Title: PE 35:2

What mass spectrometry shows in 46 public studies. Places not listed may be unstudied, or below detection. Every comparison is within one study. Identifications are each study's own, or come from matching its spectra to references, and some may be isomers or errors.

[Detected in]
• blood plasma (Homo sapiens)	7 studies
• kidney (Mus musculus)	3 studies
• sciatic nerve (Mus musculus)	3 studies
• liver (Mus musculus)	3 studies
• head (Drosophila melanogaster)	2 studies
• blood serum (Homo sapiens)	2 studies
• Huh-7 Lok cells (Homo sapiens)	2 studies
• blood plasma (Mus musculus)	2 studies
• skeletal muscle (Mus musculus)	2 studies
• right ventricle (Ovis aries)	2 studies
• eggs (Aedes albopictus)	1 study
• bulb (Allium sativum)	1 study
• fruit (Fragaria x ananassa)	1 study
• MDA-MB-468 cells (Homo sapiens)	1 study
• white adipose tissue (Homo sapiens)	1 study
• Huh7 cells (Homo sapiens)	1 study
• subcutaneous adipose tissue (Homo sapiens)	1 study
• GSC 8-11 cells (Homo sapiens)	1 study
• pancreatic cyst fluid (Homo sapiens)	1 study
• skeletal muscle (Homo sapiens)	1 study
• muscle (Homo sapiens)	1 study
• 22Rv1 cells (Homo sapiens)	1 study
• HCT116 cells (Homo sapiens)	1 study
• umbilical cord blood plasma (Homo sapiens)	1 study
• cord blood plasma (Homo sapiens)	1 study
• U2OS cells (Homo sapiens)	1 study
• frontal cortex (Homo sapiens)	1 study
• leaf (Lactuca sativa)	1 study
• fruit (Malus domestica)	1 study
• feces (Mus musculus)	1 study
• white adipose tissue (Mus musculus)	1 study
• retina (Mus musculus)	1 study
• dorsal root ganglion (Mus musculus)	1 study
• macrophages (Mus musculus)	1 study
• epididymal adipose tissue (Mus musculus)	1 study
• cerebral cortex (Mus musculus)	1 study
• cecum (Mus musculus)	1 study
• cecum (Mus musculus with Bacteroides thetaiotaomicron)	1 study
• heart (Mus musculus)	1 study
• lung (Mus musculus)	1 study
• mPDAC1 cells (Mus musculus)	1 study
• pancreatic cancer cells (Mus musculus)	1 study
• CD4+ T cells (Mus musculus)	1 study
• leaf (Ocimum basilicum)	1 study
• blood plasma (Rattus norvegicus)	1 study
• supraspinatus muscle (Rattus norvegicus)	1 study
• distal colon (Rattus norvegicus)	1 study
• colon (Rattus norvegicus)	1 study
• intestinal neoplasm (Rattus norvegicus)	1 study
• fruit (Solanum lycopersicum)	1 study

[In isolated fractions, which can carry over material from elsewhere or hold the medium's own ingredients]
• frontal cortex, extracellular vesicles (Homo sapiens)	1 study
• gastrocnemius muscle, mitochondria (Rattus norvegicus)	1 study

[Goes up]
• blood plasma of mice | db/db diabetic vs db/m control | 2.4× (n=5)
• maternal blood plasma from pregnant women | delivery vs first trimester | 1.8× (n=56)
• in vitro differentiated CD4+ T cells from wild-type C57BL/6 mice | Th17 conditions vs no added cytokines, wild type | 4.1× (n=3)
• caecal samples of germ-free C57BL/6 mice colonized with Bacteroides thetaiotaomicron | SPT knockout B. thetaiotaomicron vs wild-type B. thetaiotaomicron colonization | 6.1× (n=6)
• cerebral cortex of male C57BL/6J mice | aged (112 weeks) vs young (8 weeks) | 2.2× (n=5)
• distal colon of rats | fish oil vs no fish oil, with tumor | 1.8× (n=3)
• heart of 75-day-old mice | CHCHD10 S55L mutant vs wild type, both on control diet | 5.2× (n=8)
• KrasG12D; Trp53-null mouse pancreatic ductal adenocarcinoma cells (mPDAC1) cultured in RPMI-1640 | lipid-depleted vs lipid-replete serum, in RPMI | 2× (n=3)
• KrasG12D; Trp53-null mouse pancreatic ductal adenocarcinoma cells (mPDAC1) cultured in TIFM | lipid-depleted vs lipid-replete serum, in TIFM | 2.1× (n=3)

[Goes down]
• intracellular metabolites of Sinorhizobium meliloti Rm2011 cells grown in M9 minimal medium with sucrose | pSymA deletion vs wild type | 1.5× (n=5)
• human MDA-MB-468 breast cancer cells | 370 µM homocysteine for 48 h vs 100 µM methionine at 0 h | 1.6× (n=4)
• mouse pancreatic ductal adenocarcinoma mPDAC1 cells cultured in RPMI | alpha-eleostearic acid (50 uM, 24 h) vs vehicle, in RPMI | 1.5× (n=3)

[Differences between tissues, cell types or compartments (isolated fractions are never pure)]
• Homo sapiens | cord blood vs first trimester maternal plasma | 2.6× lower (n=44)